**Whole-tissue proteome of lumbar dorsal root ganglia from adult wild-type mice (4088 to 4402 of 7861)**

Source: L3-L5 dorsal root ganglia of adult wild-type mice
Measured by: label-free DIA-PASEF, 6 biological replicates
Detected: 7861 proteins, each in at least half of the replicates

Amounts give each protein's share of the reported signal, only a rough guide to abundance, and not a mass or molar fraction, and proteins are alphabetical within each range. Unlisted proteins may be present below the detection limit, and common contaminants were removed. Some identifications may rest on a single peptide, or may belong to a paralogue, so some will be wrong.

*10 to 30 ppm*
Abca2 ATP-binding cassette sub-family A member 2
Abca5 Cholesterol transporter ABCA5
Abcd2 ATP-binding cassette sub-family D member 2
Ace2 Angiotensin-converting enzyme 2
Acot2 Acyl-coenzyme A thioesterase 2, mitochondrial
Actg1 Actin, cytoplasmic 2
Adck1 AarF domain-containing protein kinase 1
Afap1l2 Actin filament-associated protein 1-like 2
Aif1l Allograft inflammatory factor 1-like
Akap13 A-kinase anchor protein 13
Akap8l A-kinase anchor protein 8-like
Alg10b Dol-P-Glc:Glc(2)Man(9)GlcNAc(2)-PP-Dol alpha-1,2-glucosyltransferase
Alox5ap Arachidonate 5-lipoxygenase-activating protein
Ankh Mineralization regulator ANKH
Antkmt Adenine nucleotide translocase lysine N-methyltransferase
Antxr2 Anthrax toxin receptor 2
Aox1 Aldehyde oxidase 1
Aqr RNA helicase aquarius
Arfrp1 ADP-ribosylation factor-related protein 1
Arl5a ADP-ribosylation factor-like protein 5A
Armcx2 Armadillo repeat-containing X-linked protein 2
Arrb2 Beta-arrestin-2
As3mt Arsenite methyltransferase
Atl2 Atlastin-2
Atpaf1 ATP synthase mitochondrial F1 complex assembly factor 1
Azgp1 Zinc-alpha-2-glycoprotein
B4gat1 Beta-1,4-glucuronyltransferase 1
Babam1 BRISC and BRCA1-A complex member 1
Babam2 BRISC and BRCA1-A complex member 2
Bag2 BAG family molecular chaperone regulator 2
Bcas3 BCAS3 microtubule associated cell migration factor
Bcs1l Mitochondrial chaperone BCS1
Becn1 Beclin-1
Bicd2 Protein bicaudal D homolog 2
Bola1 BolA-like protein 1
Borcs5 BLOC-1-related complex subunit 5
Borcs6 BLOC-1-related complex subunit 6
Brsk1 Serine/threonine-protein kinase BRSK1
C5 Complement C5
Ca4 Carbonic anhydrase 4
Cadm2 Cell adhesion molecule 2
Camkk1 Calcium/calmodulin-dependent protein kinase kinase 1
Ccdc102a Coiled-coil domain-containing protein 102A
Ccdc9 Coiled-coil domain-containing protein 9
Cdc42ep1 Cdc42 effector protein 1
Cdh13 Cadherin-13
Cdk14 Cyclin-dependent kinase 14
Cdkn2aip CDKN2A-interacting protein
Celf2 CUGBP Elav-like family member 2
Ces2c Acylcarnitine hydrolase
Cetn2 Centrin-2
Ciao2b Cytosolic iron-sulfur assembly component 2B
Clic5 Chloride intracellular channel protein 5
Clptm1l Lipid scramblase CLPTM1L
Cmtm6 CKLF-like MARVEL transmembrane domain-containing protein 6
Cmtr1 Cap-specific mRNA (nucleoside-2'-O-)-methyltransferase 1
Cnot4 CCR4-NOT transcription complex subunit 4
Cnot9 CCR4-NOT transcription complex subunit 9
Col16a1 Collagen alpha-1(XVI) chain
Commd10 COMM domain-containing protein 10
Commd2 COMM domain-containing protein 2
Commd3 COMM domain-containing protein 3
Coro6 Coronin-6
Cox7c Cytochrome c oxidase subunit 7C, mitochondrial
Crlf3 Cytokine receptor-like factor 3
Cstf2 Cleavage stimulation factor subunit 2
Ctnnd2 Catenin delta-2
Ctsh Pro-cathepsin H
Custos Protein CUSTOS
Cyb5d2 Neuferricin
Cyp2d26 Cytochrome P450 2D26
Cyp4x1 Cytochrome P450 4X1
Ddhd1 Phospholipase DDHD1
Decr2 Peroxisomal 2,4-dienoyl-CoA reductase [(3E)-enoyl-CoA-producing]
Dgkg Diacylglycerol kinase gamma
Dhodh Dihydroorotate dehydrogenase (quinone), mitochondrial
Dis3l2 DIS3-like exonuclease 2
Dnajc15 DnaJ homolog subfamily C member 15
Dock5 Dedicator of cytokinesis protein 5
Dpf2 Zinc finger protein ubi-d4
Dusp26 Dual specificity protein phosphatase 26
Eef1akmt2 EEF1A lysine methyltransferase 2
Eefsec Selenocysteine-specific elongation factor
Ehbp1 EH domain-binding protein 1
Elovl1 Very long chain fatty acid elongase 1
Elp2 Elongator complex protein 2
Elp4 Elongator complex protein 4
Emc6 ER membrane protein complex subunit 6
Eogt EGF domain-specific O-linked N-acetylglucosamine transferase
Ephb4 Ephrin type-B receptor 4
Evl Ena/VASP-like protein
Exoc6b Exocyst complex component 6B
Exog Nuclease EXOG, mitochondrial
Exosc6 Exosome complex component MTR3
Exosc8 Exosome complex component RRP43
Fads6 Fatty acid desaturase 6
Fam114a2 Protein FAM114A2
Fam216a Protein FAM216A
Fam234b Protein FAM234B
Fam91a1 Protein FAM91A1
Fbll1 RNA 2'-O-methyltransferase FBLL1
Fbxo6 F-box only protein 6
Fdx2 Ferredoxin-2, mitochondrial
Fhl3 Four and a half LIM domains protein 3
Fkbp10 Peptidyl-prolyl cis-trans isomerase FKBP10
Fkbp7 Peptidyl-prolyl cis-trans isomerase FKBP7
Fyttd1 UAP56-interacting factor
Gad2 Glutamate decarboxylase 2
Galnt1 Polypeptide N-acetylgalactosaminyltransferase 1
Gap43 Neuromodulin
Garnl3 GTPase-activating Rap/Ran-GAP domain-like protein 3
Gba2 Non-lysosomal glucosylceramidase
Gcnt2 N-acetyllactosaminide beta-1,6-N-acetylglucosaminyl-transferase
Gfer FAD-linked sulfhydryl oxidase ALR
Gfod1 Glucose-fructose oxidoreductase domain-containing protein 1
Gga2 ADP-ribosylation factor-binding protein GGA2
Gipc1 PDZ domain-containing protein GIPC1
Gja1 Gap junction alpha-1 protein
Gmppa Mannose-1-phosphate guanylyltransferase regulatory subunit alpha
Gne Bifunctional UDP-N-acetylglucosamine 2-epimerase/N-acetylmannosamine kinase
Gpam Glycerol-3-phosphate acyltransferase 1, mitochondrial
Gpc4 Glypican-4
Gskip GSK3B-interacting protein
Gtf3c1 General transcription factor 3C polypeptide 1
Hdac6 Protein deacetylase HDAC6
Hmbs Porphobilinogen deaminase
Hmg20a High mobility group protein 20A
Hmgn5 High mobility group nucleosome-binding domain-containing protein 5
Homer1 Homer protein homolog 1
Homer3 Homer protein homolog 3
Hpf1 Histone PARylation factor 1
Ice1/Xpnpep1 Little elongation complex subunit 1
Ift80 Intraflagellar transport protein 80 homolog
Ilkap Integrin-linked kinase-associated serine/threonine phosphatase 2C
Inpp5k Inositol polyphosphate 5-phosphatase K
Iqcb1 IQ calmodulin-binding motif-containing protein 1
Itgb8 Integrin beta-8
Itm2c Integral membrane protein 2C
Jchain Immunoglobulin J chain
Jtb Protein JTB
Kcmf1 E3 ubiquitin-protein ligase KCMF1
Kct2 Keratinocyte-associated transmembrane protein 2
Kctd3 BTB/POZ domain-containing protein KCTD3
Khdrbs3 KH domain-containing, RNA-binding, signal transduction-associated protein 3
Kif1b Kinesin-like protein KIF1B
Klc4 Kinesin light chain 4
Kpna2 Importin subunit alpha-1
Kyat3 Kynurenine--oxoglutarate transaminase 3
Llgl1 Lethal(2) giant larvae protein homolog 1
Lmcd1 LIM and cysteine-rich domains protein 1
Lpcat1 Lysophosphatidylcholine acyltransferase 1
Lrrc1/Scrib Leucine-rich repeat-containing protein 1
Lsm14a Protein LSM14 homolog A
Lsm6 U6 snRNA-associated Sm-like protein LSm6
Macrod2 ADP-ribose glycohydrolase MACROD2
Madd MAP kinase-activating death domain protein
Magi2 Membrane-associated guanylate kinase, WW and PDZ domain-containing protein 2
Map2k3/Map2k6 Dual specificity mitogen-activated protein kinase kinase 3
Map2k7 Dual specificity mitogen-activated protein kinase kinase 7
Map4k4 Mitogen-activated protein kinase kinase kinase kinase 4
Mapk11 Mitogen-activated protein kinase 11
Mbnl2 Muscleblind-like protein 2
Mcat Malonyl-CoA-acyl carrier protein transacylase, mitochondrial
Memo1 Protein MEMO1
Mfap2 Microfibrillar-associated protein 2
Mfsd10 Major facilitator superfamily domain-containing protein 10
Mindy2 Ubiquitin carboxyl-terminal hydrolase MINDY-2
Mkrn2 E3 ubiquitin-protein ligase makorin-2
Mlycd Malonyl-CoA decarboxylase, mitochondrial
Mmp20 Matrix metalloproteinase-20
Mpdz Multiple PDZ domain protein
Mre11 Double-strand break repair protein MRE11
Mrpl1 Large ribosomal subunit protein uL1m
Mrpl18 Large ribosomal subunit protein uL18m
Mrps11 Small ribosomal subunit protein uS11m
Mrps12 Small ribosomal subunit protein uS12m
Mrps28 Small ribosomal subunit protein bS1m
Mrps34 Small ribosomal subunit protein mS34
Mrps6 Small ribosomal subunit protein bS6m
Mta1 Metastasis-associated protein MTA1
Mtfr1l Mitochondrial fission regulator 1-like
Mthfd2 Bifunctional methylenetetrahydrofolate dehydrogenase/cyclohydrolase, mitochondrial
Mtr Methionine synthase
Naa20 N-alpha-acetyltransferase 20
Naa38 N-alpha-acetyltransferase 38, NatC auxiliary subunit
Nbn Nibrin
Nckipsd NCK-interacting protein with SH3 domain
Ndc1 Nucleoporin NDC1
Ndel1 Nuclear distribution protein nudE-like 1
Necap2 Adaptin ear-binding coat-associated protein 2
Nelfcd Negative elongation factor D
Nit1 Deaminated glutathione amidase
Nlgn1/Nlgn2 Neuroligin-1
Nln Neurolysin, mitochondrial
Nmral1 NmrA-like family domain-containing protein 1
Nptx1 Neuronal pentraxin-1
Nudt10/Nudt11 Diphosphoinositol polyphosphate phosphohydrolase 3-alpha
Nudt2 Bis(5'-nucleosyl)-tetraphosphatase [asymmetrical]
Nudt9 ADP-ribose pyrophosphatase, mitochondrial
Nup214 Nuclear pore complex protein Nup214
Nup35 Nucleoporin NUP35
Nup88 Nuclear pore complex protein Nup88
Nxf1 Nuclear RNA export factor 1
Ovca2 Esterase OVCA2
Oxsm 3-oxoacyl-[acyl-carrier-protein] synthase, mitochondrial
P2ry12 P2Y purinoceptor 12
Pag1 Phosphoprotein associated with glycosphingolipid-enriched microdomains 1
Pak1ip1 p21-activated protein kinase-interacting protein 1
Pbrm1 Protein polybromo-1
Pcm1 Pericentriolar material 1 protein
Pcna Proliferating cell nuclear antigen
Pes1 Pescadillo homolog
Pfdn6 Prefoldin subunit 6
Phykpl 5-phosphohydroxy-L-lysine phospho-lyase
Plcl1 Inactive phospholipase C-like protein 1
Pld1 Phospholipase D1
Plrg1 Pleiotropic regulator 1
Plscr1 Phospholipid scramblase 1
Plscr4 Phospholipid scramblase 4
Polr2c DNA-directed RNA polymerase II subunit RPB3
Pon3 Serum paraoxonase/lactonase 3
Ppie Peptidyl-prolyl cis-trans isomerase E
Ppip5k1/Ppip5k2 Inositol hexakisphosphate and diphosphoinositol-pentakisphosphate kinase 1
Ppp1r11 E3 ubiquitin-protein ligase PPP1R11
Ppp1r12c Protein phosphatase 1 regulatory subunit 12C
Ppp1r8 Nuclear inhibitor of protein phosphatase 1
Ppp4r3a Serine/threonine-protein phosphatase 4 regulatory subunit 3A
Prkci Protein kinase C iota type
Prpf38b Pre-mRNA-splicing factor 38B
Psme4 Proteasome activator complex subunit 4
Ptpn12 Tyrosine-protein phosphatase non-receptor type 12
Pxmp4 Peroxisomal membrane protein 4
Rab39b Ras-related protein Rab-39B
Rab5if GEL complex subunit OPTI
Ranbp9 Ran-binding protein 9
Rap2c Ras-related protein Rap-2c
Rars2 Probable arginine--tRNA ligase, mitochondrial
Rela Transcription factor p65
Rims3 Regulating synaptic membrane exocytosis protein 3
Rit2 GTP-binding protein Rit2
Rlbp1 Retinaldehyde-binding protein 1
Rnf20 E3 ubiquitin-protein ligase BRE1A
Rpgrip1l Protein fantom
Rrp9 U3 small nucleolar RNA-interacting protein 2
Sardh Sarcosine dehydrogenase, mitochondrial
Sco2 Protein SCO2 homolog, mitochondrial
Scrib Protein scribble homolog
Scrn2 Secernin-2
Serpina10 Protein Z-dependent protease inhibitor
Serpina3m Serine protease inhibitor A3M
Sh3kbp1 SH3 domain-containing kinase-binding protein 1
Shisa4 Protein shisa-4
Slain2 SLAIN motif-containing protein 2
Slc23a2 Solute carrier family 23 member 2
Smg1 Serine/threonine-protein kinase SMG1
Smpd4 Sphingomyelin phosphodiesterase 4
Snrpc U1 small nuclear ribonucleoprotein C
Snx16 Sorting nexin-16
Sorcs1 VPS10 domain-containing receptor SorCS1
Spg21 Maspardin
Spg7 Mitochondrial inner membrane m-AAA protease component paraplegin
Spin1 Spindlin-1
Spryd4 SPRY domain-containing protein 4
Sqle Squalene monooxygenase
Ssbp3 Single-stranded DNA-binding protein 3
St8sia3 Alpha-N-acetylneuraminate alpha-2,8-sialyltransferase ST8SIA3
Stard13 StAR-related lipid transfer protein 13
Stxbp2 Syntaxin-binding protein 2
Sv2b Synaptic vesicle glycoprotein 2B
Syap1 Synapse-associated protein 1
Sympk Symplekin
Synpo Synaptopodin
Sytl2 Synaptotagmin-like protein 2
Tab1 TGF-beta-activated kinase 1 and MAP3K7-binding protein 1
Tap2 Antigen peptide transporter 2
Tapbpl Tapasin-related protein
Tarbp2 RISC-loading complex subunit TARBP2
Tax1bp1 Tax1-binding protein 1 homolog
Tbc1d23 TBC1 domain family member 23
Thoc2 THO complex subunit 2
Tkfc Triokinase/FMN cyclase
Tle5 TLE family member 5
Tmem126a Transmembrane protein 126A
Tmem229a Transmembrane protein 229A
Tmem41a Transmembrane protein 41A
Tmem50b Transmembrane protein 50B
Tmem87b Transmembrane protein 87B
Tmlhe Trimethyllysine dioxygenase, mitochondrial
Toe1 Target of EGR1 protein 1
Tomm40l Mitochondrial import receptor subunit TOM40B
Tox4 TOX high mobility group box family member 4
Tpcn1 Two pore calcium channel protein 1
Trabd TraB domain-containing protein
Tram1 Translocating chain-associated membrane protein 1
Trappc13 Trafficking protein particle complex subunit 13
Triqk Triple QxxK/R motif-containing protein
Trpv1 Transient receptor potential cation channel subfamily V member 1
Tspyl5 Testis-specific Y-encoded-like protein 5
Ttc39b Tetratricopeptide repeat protein 39B
Ttll7 Tubulin polyglutamylase TTLL7
Txndc15 Thioredoxin domain-containing protein 15
Uevld Ubiquitin-conjugating enzyme E2 variant 3
Uhrf1bp1l
Unc119/Unc119b Protein unc-119 homolog A
Uros Uroporphyrinogen-III synthase
Usp11 Ubiquitin carboxyl-terminal hydrolase 11
Usp19 Ubiquitin carboxyl-terminal hydrolase 19
Usp39 Ubiquitin carboxyl-terminal hydrolase 39
Usp6nl USP6 N-terminal-like protein
Wdr18 WD repeat-containing protein 18
Xdh Xanthine dehydrogenase/oxidase
Xrcc5 X-ray repair cross-complementing protein 5
Zcchc18 Zinc finger CCHC domain-containing protein 18
Zdhhc3 Palmitoyltransferase ZDHHC3
Zswim8 Zinc finger SWIM domain-containing protein 8